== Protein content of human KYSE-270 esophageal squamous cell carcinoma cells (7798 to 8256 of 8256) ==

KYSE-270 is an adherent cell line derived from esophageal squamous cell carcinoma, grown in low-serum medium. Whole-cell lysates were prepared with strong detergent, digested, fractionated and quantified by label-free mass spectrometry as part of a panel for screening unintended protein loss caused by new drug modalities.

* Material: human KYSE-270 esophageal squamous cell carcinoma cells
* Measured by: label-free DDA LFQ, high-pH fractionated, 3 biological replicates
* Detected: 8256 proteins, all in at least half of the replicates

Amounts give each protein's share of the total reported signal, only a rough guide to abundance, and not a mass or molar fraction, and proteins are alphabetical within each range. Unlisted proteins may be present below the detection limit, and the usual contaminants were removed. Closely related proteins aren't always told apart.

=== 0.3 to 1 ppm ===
ABHD15 (Protein ABHD15); ACAP1 (Arf-GAP with coiled-coil, ANK repeat and PH domain-containing protein 1); ACBD6 (Acyl-CoA-binding domain-containing protein 6); ADCY7 (Adenylate cyclase type 7); ADI1 (Acireductone dioxygenase); AFF1 (AF4/FMR2 family member 1); AGTPBP1 (Cytosolic carboxypeptidase 1); ALDH3A1 (Aldehyde dehydrogenase, dimeric NADP-preferring); ALKBH3 (Alpha-ketoglutarate-dependent dioxygenase alkB homolog 3); AMIGO2 (Amphoterin-induced protein 2); ANKRD40 (Ankyrin repeat domain-containing protein 40); ANKRD49 (Ankyrin repeat domain-containing protein 49); ANKRD62 (Ankyrin repeat domain-containing protein 62); ANOS1 (Anosmin-1); AP1S3 (AP-1 complex subunit sigma-3); AP3S2 (AP-3 complex subunit sigma-2); AP4M1 (AP-4 complex subunit mu-1); AP5M1 (AP-5 complex subunit mu-1); APBA3 (Amyloid-beta A4 precursor protein-binding family A member 3); ARAP2 (Arf-GAP with Rho-GAP domain, ANK repeat and PH domain-containing protein 2); AREL1 (Apoptosis-resistant E3 ubiquitin protein ligase 1); ARHGAP23 (Rho GTPase-activating protein 23); ARHGEF5 (Rho guanine nucleotide exchange factor 5); ARL2BP (ADP-ribosylation factor-like protein 2-binding protein); ARPIN (Arpin).
ART5 (Ecto-ADP-ribosyltransferase 5); ASB3 (Ankyrin repeat and SOCS box protein 3); ASXL1 (Polycomb group protein ASXL1); ATAT1 (Alpha-tubulin N-acetyltransferase 1); ATP1B2 (Sodium/potassium-transporting ATPase subunit beta-2); AZI2 (5-azacytidine-induced protein 2); B3GNT9 (UDP-GlcNAc:betaGal beta-1,3-N-acetylglucosaminyltransferase 9); BARX1 (Homeobox protein BarH-like 1); BCL11A (BCL11 transcription factor A); BCL2L12 (Bcl-2-like protein 12); BICDL2 (BICD family-like cargo adapter 2); BLZF1 (Golgin-45); BMP5 (Bone morphogenetic protein 5); BMPR1A (Bone morphogenetic protein receptor type-1A); BOK (Bcl-2-related ovarian killer protein); BSCL2 (Seipin); BTBD8 (BTB/POZ domain-containing protein 8); BTN2A1 (Butyrophilin subfamily 2 member A1); C18orf32 (UPF0729 protein C18orf32); C1RL (Complement C1r subcomponent-like protein); C2orf72 (Uncharacterized protein C2orf72); C3orf80 (Uncharacterized membrane protein C3orf80); C9orf72 (Guanine nucleotide exchange factor C9orf72); CA13 (Carbonic anhydrase 13); CACNB3 (Voltage-dependent L-type calcium channel subunit beta-3).
CASTOR2 (Cytosolic arginine sensor for mTORC1 subunit 2); CBLC (E3 ubiquitin-protein ligase CBL-C); CCDC117 (Coiled-coil domain-containing protein 117); CCDC167 (Coiled-coil domain-containing protein 167); CCDC28A (Coiled-coil domain-containing protein 28A); CCHCR1 (Coiled-coil alpha-helical rod protein 1); CCNQ (Cyclin-Q); CDC25B (M-phase inducer phosphatase 2); CENPL (Centromere protein L); CEP135 (Centrosomal protein of 135 kDa); CERS1 (Ceramide synthase 1); CERT1 (Ceramide transfer protein); CFAP418 (Cilia- and flagella-associated protein 418); CGNL1 (Cingulin-like protein 1); CHMP2B (Charged multivesicular body protein 2b); CILP2 (Cartilage intermediate layer protein 2); CINP (Cyclin-dependent kinase 2-interacting protein); CISD3 (CDGSH iron-sulfur domain-containing protein 3, mitochondrial); CLTCL1 (Clathrin heavy chain 2); CNKSR2 (Connector enhancer of kinase suppressor of ras 2); CNOT8 (CCR4-NOT transcription complex subunit 8); COL17A1 (Collagen alpha-1(XVII) chain); CRIM1 (Cysteine-rich motor neuron 1 protein); CTDSP2 (Carboxy-terminal domain RNA polymerase II polypeptide A small phosphatase 2); CUEDC1 (CUE domain-containing protein 1).
CYP27C1 (Cytochrome P450 27C1); CYP4X1 (Cytochrome P450 4X1); D2HGDH (D-2-hydroxyglutarate dehydrogenase, mitochondrial); DCAF15 (DDB1- and CUL4-associated factor 15); DCBLD1 (Discoidin, CUB and LCCL domain-containing protein 1); DCP2 (m7GpppN-mRNA hydrolase); DEAF1 (Deformed epidermal autoregulatory factor 1 homolog); DENND5B (DENN domain-containing protein 5B); DGCR6/DGCR6L (Protein DGCR6); DHRSX (Polyprenol dehydrogenase); DIPK1B (Divergent protein kinase domain 1B); DIS3L (DIS3-like exonuclease 1); DKK1 (Dickkopf-related protein 1); DLX5 (Homeobox protein DLX-5); DMTN (Dematin); DNAJC6 (Auxilin); DPY30 (Protein dpy-30 homolog); DUSP22 (Dual specificity protein phosphatase 22); DYNC2I2 (Cytoplasmic dynein 2 intermediate chain 2); EBF3 (Transcription factor COE3); EDEM1 (ER degradation-enhancing alpha-mannosidase-like protein 1); EFNA1 (Ephrin-A1); ENTPD7 (Ectonucleoside triphosphate diphosphohydrolase 7); ERVMER34-1 (Endogenous retroviral envelope protein HEMO); ESX1 (Homeobox protein ESX1).
FABP6 (Gastrotropin); FAM174B (Membrane protein FAM174B); FAM200C (Protein FAM200C); FAM76B (Protein FAM76B); FBXO17 (F-box only protein 17); FBXO42 (F-box only protein 42); FBXO5 (F-box only protein 5); FCGRT (IgG receptor FcRn large subunit p51); FCSK (L-fucose kinase); FHIP1A (FHF complex subunit HOOK-interacting protein 1A); FIZ1 (Flt3-interacting zinc finger protein 1); FRMD5 (FERM domain-containing protein 5); FRMPD1 (FERM and PDZ domain-containing protein 1); FRS2 (Fibroblast growth factor receptor substrate 2); FUT1 (Galactoside alpha-(1,2)-fucosyltransferase 1); GAMT (Guanidinoacetate N-methyltransferase); GAS6 (Growth arrest-specific protein 6); GBP1 (Guanylate-binding protein 1); GFOD1 (Glucose-fructose oxidoreductase domain-containing protein 1); GID4 (Glucose-induced degradation protein 4 homolog); GJB2 (Gap junction beta-2 protein); GMPR (GMP reductase 1); GPANK1 (G patch domain and ankyrin repeat-containing protein 1); GPR108 (Protein GPR108); GPR161 (G-protein coupled receptor 161).
GPX2 (Glutathione peroxidase 2); GRIK3 (Glutamate receptor ionotropic, kainate 3); GSTCD (Glutathione S-transferase C-terminal domain-containing protein); GUCY1B1 (Guanylate cyclase soluble subunit beta-1); HEMK1 (MTRF1L release factor glutamine methyltransferase); HERPUD1 (Homocysteine-responsive endoplasmic reticulum-resident ubiquitin-like domain member 1 protein); HMGN3 (High mobility group nucleosome-binding domain-containing protein 3); HOXB7 (Homeobox protein Hox-B7); HOXC13 (Homeobox protein Hox-C13); HOXC8 (Homeobox protein Hox-C8); ICOSLG (ICOS ligand); IFIH1 (Interferon-induced helicase C domain-containing protein 1); IFIT1 (Antiviral innate immune response effector IFIT1); IGSF9 (Protein turtle homolog A); IKBKB (Inhibitor of nuclear factor kappa-B kinase subunit beta); IL10RB (Interleukin-10 receptor subunit beta); INO80B (INO80 complex subunit B); IREB2 (Iron-responsive element-binding protein 2); IRF4 (Interferon regulatory factor 4); IRS2 (Insulin receptor substrate 2); ISG20 (Interferon-stimulated gene 20 kDa protein); ITFG2 (KICSTOR complex protein ITFG2); ITGA9 (Integrin alpha-9); ITGB1BP1 (Integrin beta-1-binding protein 1); JADE1 (Protein Jade-1).
KAZN (Kazrin); KDM4D/KDM4E (Lysine-specific demethylase 4D); KDM6B (Lysine-specific demethylase 6B); KHK (Ketohexokinase); KIAA0930 (Uncharacterized protein KIAA0930); KLHL18 (Kelch-like protein 18); KLHL42 (Kelch-like protein 42); KMO (Kynurenine 3-monooxygenase); KMT5B (Histone-lysine N-methyltransferase KMT5B); KREMEN1 (Kremen protein 1); KYAT1 (Kynurenine--oxoglutarate transaminase 1); L3HYPDH (Trans-3-hydroxy-L-proline dehydratase); L3MBTL4 (Lethal(3)malignant brain tumor-like protein 4); LCMT2 (tRNA wybutosine-synthesizing protein 4); LGALS7 (Galectin-7); LINGO2 (Leucine-rich repeat and immunoglobulin-like domain-containing nogo receptor-interacting protein 2); LRP5 (Low-density lipoprotein receptor-related protein 5); LRP8 (Low-density lipoprotein receptor-related protein 8); LTBP4 (Latent-transforming growth factor beta-binding protein 4); LTO1 (Protein LTO1 homolog); LZTS1 (Leucine zipper putative tumor suppressor 1); MARCHF7 (E3 ubiquitin-protein ligase MARCHF7); MCUB (Calcium uniporter regulatory subunit MCUb, mitochondrial); MEF2A (Myocyte-specific enhancer factor 2A); METTL26 (Methyltransferase-like 26).
METTL5 (rRNA N(6)-adenosine-methyltransferase METTL5); MGAT4A (Alpha-1,3-mannosyl-glycoprotein 4-beta-N-acetylglucosaminyltransferase A); MIB2 (E3 ubiquitin-protein ligase MIB2); MKX (Homeobox protein Mohawk); MLLT6 (Protein AF-17); MLX (Max-like protein X); MLXIPL (Carbohydrate-responsive element-binding protein); MRM1 (rRNA methyltransferase 1, mitochondrial); MTMR3 (Phosphatidylinositol-3,5-bisphosphate 3-phosphatase MTMR3); MUS81 (Structure-specific endonuclease subunit MUS81); NADK (NAD kinase); NANP (N-acylneuraminate-9-phosphatase); NBEAL1 (Neurobeachin-like protein 1); NCOA1 (Nuclear receptor coactivator 1); NFKBIL1 (NF-kappa-B inhibitor-like protein 1); NKAPD1 (Uncharacterized protein NKAPD1); NKIRAS2 (NF-kappa-B inhibitor-interacting Ras-like protein 2); NLGN2 (Neuroligin-2); NPM2 (Nucleoplasmin-2); NR2E1 (Nuclear receptor subfamily 2 group E member 1); OAS1 (2'-5'-oligoadenylate synthase 1); OLFM2 (Noelin-2); OSTM1 (Osteopetrosis-associated transmembrane protein 1); OTUB2 (Ubiquitin thioesterase OTUB2); OTUD3 (OTU domain-containing protein 3).
PAIP2 (Polyadenylate-binding protein-interacting protein 2); PAQR4 (Progestin and adipoQ receptor family member 4); PBX1 (Pre-B-cell leukemia transcription factor 1); PCDHGA1 (Protocadherin gamma-A1); PCOLCE2 (Procollagen C-endopeptidase enhancer 2); PERP (p53 apoptosis effector related to PMP-22); PEX11G (Peroxisomal membrane protein 11C); PICK1 (PRKCA-binding protein); PIGM (GPI alpha-1,4-mannosyltransferase I, catalytic subunit); PIK3R3 (Phosphatidylinositol 3-kinase regulatory subunit gamma); PIP4P2 (Type 2 phosphatidylinositol 4,5-bisphosphate 4-phosphatase); PJA1 (E3 ubiquitin-protein ligase Praja-1); PPM1D (Protein phosphatase 1D); PPP2R3A (Serine/threonine-protein phosphatase 2A regulatory subunit B'' subunit alpha); PPTC7 (Protein phosphatase PTC7 homolog); PRICKLE3 (Prickle planar cell polarity protein 3); PRKAA2 (5'-AMP-activated protein kinase catalytic subunit alpha-2); PRKAB2 (5'-AMP-activated protein kinase subunit beta-2); PRKRIP1 (PRKR-interacting protein 1); PRMT2 (Protein arginine N-methyltransferase 2); PTOV1 (Prostate tumor-overexpressed gene 1 protein); PTTG1 (Securin); PUS10 (tRNA pseudouridine synthase Pus10); PXDNL (Probable oxidoreductase PXDNL); RAB39B (Ras-related protein Rab-39B).
RALGAPA2 (Ral GTPase-activating protein subunit alpha-2); RALGPS2 (Ras-specific guanine nucleotide-releasing factor RalGPS2); RAPH1 (Ras-associated and pleckstrin homology domains-containing protein 1); RASSF1 (Ras association domain-containing protein 1); RBBP8NL (RBBP8 N-terminal-like protein); RBSN (Rabenosyn-5); RCCD1 (RCC1 domain-containing protein 1); RCOR2 (REST corepressor 2); REEP1 (Receptor expression-enhancing protein 1); REEP2 (Receptor expression-enhancing protein 2); REST (RE1-silencing transcription factor); RETREG1 (Reticulophagy regulator 1); RFXANK (DNA-binding protein RFXANK); RGP1 (RAB6A-GEF complex partner protein 2); RGS17 (Regulator of G-protein signaling 17); RHBDD1 (Rhomboid-related protein 4); RHOD (Rho-related GTP-binding protein RhoD); RIPK2 (Receptor-interacting serine/threonine-protein kinase 2); RNF10 (E3 ubiquitin-protein ligase RNF10); RNF121 (E3 ubiquitin ligase RNF121); RNF123 (E3 ubiquitin-protein ligase RNF123); RNF167 (E3 ubiquitin-protein ligase RNF167); RNF187 (E3 ubiquitin-protein ligase RNF187); RPGR (X-linked retinitis pigmentosa GTPase regulator); RPP21 (Ribonuclease P protein subunit p21).
RTL8A (Retrotransposon Gag-like protein 8A); RUFY3 (Protein RUFY3); S1PR2 (Sphingosine 1-phosphate receptor 2); S1PR5 (Sphingosine 1-phosphate receptor 5); SAMD8 (Sphingomyelin synthase-related protein 1); SAP30L (Histone deacetylase complex subunit SAP30L); SARAF (Store-operated calcium entry-associated regulatory factor); SAYSD1 (SAYSvFN domain-containing protein 1); SCOC (Short coiled-coil protein); SEL1L3 (Protein sel-1 homolog 3); SELENOK (Selenoprotein K); SELENON (Selenoprotein N); SESN2 (Sestrin-2); SGK3 (Serine/threonine-protein kinase Sgk3); SGSM1 (Small G protein signaling modulator 1); SH2D3A (SH2 domain-containing protein 3A); SHISA2 (Protein shisa-2 homolog); SHROOM4 (Protein Shroom4); SIMC1 (SUMO-interacting motif-containing protein 1); SLC15A4 (Solute carrier family 15 member 4); SLC17A5 (Sialin); SLC23A2 (Solute carrier family 23 member 2); SLC25A51 (Mitochondrial nicotinamide adenine dinucleotide transporter SLC25A51); SLC25A53 (Solute carrier family 25 member 53); SLC26A6 (Solute carrier family 26 member 6).
SLC2A10 (Solute carrier family 2, facilitated glucose transporter member 10); SLC38A7 (Sodium-coupled neutral amino acid transporter 7); SLC43A3 (Equilibrative nucleobase transporter 1); SLC46A1 (Proton-coupled folate transporter); SLC47A1 (Multidrug and toxin extrusion protein 1); SLC6A11 (Sodium- and chloride-dependent GABA transporter 3); SLX4IP (Protein SLX4IP); SMOC1 (SPARC-related modular calcium-binding protein 1); SMPDL3A (Cyclic GMP-AMP phosphodiesterase SMPDL3A); SNAPC3 (snRNA-activating protein complex subunit 3); SNPH (Syntaphilin); SNX16 (Sorting nexin-16); SNX19 (Sorting nexin-19); SOX13 (Transcription factor SOX-13); SP140L (Nuclear body protein SP140-like protein); SPATA33 (Spermatogenesis-associated protein 33); SPHK1 (Sphingosine kinase 1); SPIN4 (Spindlin-4); SREBF2 (Sterol regulatory element-binding protein 2); SRSF8 (Serine/arginine-rich splicing factor 8); SSH3 (Protein phosphatase Slingshot homolog 3); ST3GAL4 (CMP-N-acetylneuraminate-beta-galactosamide-alpha-2,3-sialyltransferase 4); ST6GALNAC4 (Alpha-N-acetyl-neuraminyl-2,3-beta-galactosyl-1,3-N-acetyl-galactosaminide alpha-2,6-sialyltransferase); STIL (SCL-interrupting locus protein); STMN3 (Stathmin-3).
STX11 (Syntaxin-11); STYX (Serine/threonine/tyrosine-interacting protein); SYNGR3 (Synaptogyrin-3); SYP (Synaptophysin); SYPL2 (Synaptophysin-like protein 2); SYT11 (Synaptotagmin-11); TAF11 (Transcription initiation factor TFIID subunit 11); TAF13 (Transcription initiation factor TFIID subunit 13); TAPBPL (Tapasin-related protein); TBC1D20 (TBC1 domain family member 20); TBC1D22A (TBC1 domain family member 22A); TBC1D8B (TBC1 domain family member 8B); TBX3 (T-box transcription factor TBX3); TC2N (Tandem C2 domains nuclear protein); TCP11L1 (T-complex protein 11-like protein 1); TDG (G/T mismatch-specific thymine DNA glycosylase); TGFA (Protransforming growth factor alpha); THEMIS2 (Protein THEMIS2); TIMM10B (Mitochondrial import inner membrane translocase subunit Tim10 B); TINF2 (TERF1-interacting nuclear factor 2); TM7SF3 (Transmembrane 7 superfamily member 3); TMCC2 (Transmembrane and coiled-coil domains protein 2); TMEM102 (Transmembrane protein 102); TMEM127 (Transmembrane protein 127); TMEM154 (Transmembrane protein 154).
TMEM160 (Transmembrane protein 160); TMEM161B (Transmembrane protein 161B); TMEM168 (Transmembrane protein 168); TMEM200B (Transmembrane protein 200B); TMEM259 (Membralin); TMEM59L (Transmembrane protein 59-like); TNFAIP8 (Tumor necrosis factor alpha-induced protein 8); TNFSF10 (Tumor necrosis factor ligand superfamily member 10); TNIP1 (TNFAIP3-interacting protein 1); TOX (Thymocyte selection-associated high mobility group box protein TOX); TP53 (Cellular tumor antigen p53); TPCN2 (Two pore channel protein 2); TPGS1 (Tubulin polyglutamylase complex subunit 1); TRAM2 (Translocating chain-associated membrane protein 2); TRAPPC6A (Trafficking protein particle complex subunit 6A); TRIM3 (Tripartite motif-containing protein 3); TROAP (Tastin); TSC22D1 (TSC22 domain family protein 1); TSPAN33 (Tetraspanin-33); TTC39B (Tetratricopeptide repeat protein 39B); TTC5 (Tetratricopeptide repeat protein 5); TTYH2 (Protein tweety homolog 2); TUB (Tubby protein homolog); TUBAL3 (Tubulin alpha chain-like 3); TUBE1 (Tubulin epsilon chain).
TUBGCP6 (Gamma-tubulin complex component 6); TUFT1 (Tuftelin); UBE3D (E3 ubiquitin-protein ligase E3D); ULK3 (Serine/threonine-protein kinase ULK3); UNC119 (Protein unc-119 homolog A); UQCC3 (Ubiquinol-cytochrome-c reductase complex assembly factor 3); URI1 (Unconventional prefoldin RPB5 interactor 1); VAX1 (Ventral anterior homeobox 1); VLDLR (Very low-density lipoprotein receptor); VPS37C (Vacuolar protein sorting-associated protein 37C); WDR35 (WD repeat-containing protein 35); WDR53 (WD repeat-containing protein 53); WNT6 (Protein Wnt-6); WWC3 (Protein WWC3); XDH (Xanthine dehydrogenase/oxidase); YY1AP1 (YY1-associated protein 1); ZBTB41 (Zinc finger and BTB domain-containing protein 41); ZDHHC21 (Palmitoyltransferase ZDHHC21); ZDHHC7 (Palmitoyltransferase ZDHHC7); ZER1 (Protein zer-1 homolog); ZFAND2B (AN1-type zinc finger protein 2B); ZFP37 (Zinc finger protein 37 homolog); ZFP92 (Zinc finger protein 92 homolog); ZNF16 (Zinc finger protein 16); ZNF174 (Zinc finger protein 174).
ZNF316 (Zinc finger protein 316); ZNF354B/ZNF354A (Zinc finger protein 354B); ZNF507 (Zinc finger protein 507); ZNF519/ZNF141/ZNF732/… (Zinc finger protein 519); ZNF524 (Zinc finger protein 524); ZNF623 (Zinc finger protein 623); ZNF625 (Zinc finger protein 625); ZNF627 (Zinc finger protein 627); ZNF639 (Zinc finger protein 639); ZNF689 (Zinc finger protein 689); ZNF7 (Zinc finger protein 7); ZNF711 (Zinc finger protein 711); ZNF771 (Zinc finger protein 771); ZNF813/ZNF761 (Zinc finger protein 813); ZRSR2P1/ZRSR2 (U2 small nuclear ribonucleoprotein auxiliary factor 35 kDa subunit-related protein 1); ZXDC (Zinc finger protein ZXDC).

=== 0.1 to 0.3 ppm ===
AIM2 (Interferon-inducible protein AIM2); ALKBH4 (Alpha-ketoglutarate-dependent dioxygenase alkB homolog 4); ARG1 (Arginase-1); C1orf43 (Protein C1orf43); C7orf25 (UPF0415 protein C7orf25); CCNDBP1 (Cyclin-D1-binding protein 1); CDAN1 (Codanin-1); CDC6 (Cell division control protein 6 homolog); CFAP410 (Cilia- and flagella-associated protein 410); CPA4 (Carboxypeptidase A4); CRYL1 (Lambda-crystallin homolog); CSGALNACT2 (Chondroitin sulfate N-acetylgalactosaminyltransferase 2); DAPK1 (Death-associated protein kinase 1); EDIL3 (EGF-like repeat and discoidin I-like domain-containing protein 3); ELOVL2 (Very long chain fatty acid elongase 2); FAHD2B (Oxaloacetate tautomerase FAHD2B, mitochondrial); FAM53C (Protein FAM53C); FAM89A (Protein FAM89A); FER (Tyrosine-protein kinase Fer); GCNT4 (Beta-1,3-galactosyl-O-glycosyl-glycoprotein beta-1,6-N-acetylglucosaminyltransferase 4); GMCL1/GMCL2 (Germ cell-less protein-like 1); HIC2 (Hypermethylated in cancer 2 protein); HOXC11 (Homeobox protein Hox-C11).
IKZF4 (Zinc finger protein Eos); IRAK3 (Interleukin-1 receptor-associated kinase 3); KLF12 (Krueppel-like factor 12); LAPTM4B (Lysosomal-associated transmembrane protein 4B); LRFN1 (Leucine-rich repeat and fibronectin type III domain-containing protein 1); MPHOSPH9 (M-phase phosphoprotein 9); MPZL2 (Myelin protein zero-like protein 2); MTF1 (Metal regulatory transcription factor 1); NAT1 (Arylamine N-acetyltransferase 1); NFX1 (Transcriptional repressor NF-X1); NXPE3 (NXPE family member 3); PCDHGC3 (Protocadherin gamma-C3); PCMTD1 (Protein-L-isoaspartate O-methyltransferase domain-containing protein 1); PHF1 (PHD finger protein 1); PHF13 (PHD finger protein 13); PPIP5K1 (Inositol hexakisphosphate and diphosphoinositol-pentakisphosphate kinase 1); R3HCC1 (R3H and coiled-coil domain-containing protein 1); RAPGEF2 (Rap guanine nucleotide exchange factor 2); RNASEL (2-5A-dependent ribonuclease); RYK (Tyrosine-protein kinase RYK); SENP8 (Sentrin-specific protease 8); SIDT2 (SID1 transmembrane family member 2); SLC25A39 (Mitochondrial glutathione transporter SLC25A39).
SLC26A11 (Sodium-independent sulfate anion transporter); SMIM13 (Small integral membrane protein 13); SMIM7 (Small integral membrane protein 7); SNX24 (Sorting nexin-24); SPTLC3 (Serine palmitoyltransferase 3); SREK1IP1 (Protein SREK1IP1); SSH2 (Protein phosphatase Slingshot homolog 2); THAP4 (Peroxynitrite isomerase THAP4); TMEM101 (Transmembrane protein 101); TMEM129 (E3 ubiquitin-protein ligase TM129); TMEM63C (Osmosensitive cation channel TMEM63C); TNFRSF11A (Tumor necrosis factor receptor superfamily member 11A); VCPKMT (Protein N-lysine methyltransferase METTL21D); WDR5B (WD repeat-containing protein 5B); ZFHX4 (Zinc finger homeobox protein 4); ZNF184 (Zinc finger protein 184); ZNF317 (Zinc finger protein 317); ZNF544 (Zinc finger protein 544); ZNF595 (Zinc finger protein 595); ZNF845/ZNF320 (Zinc finger protein 845); ZNF865 (Zinc finger protein 865).

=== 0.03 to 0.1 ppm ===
PLEKHD1 (Pleckstrin homology domain-containing family D member 1).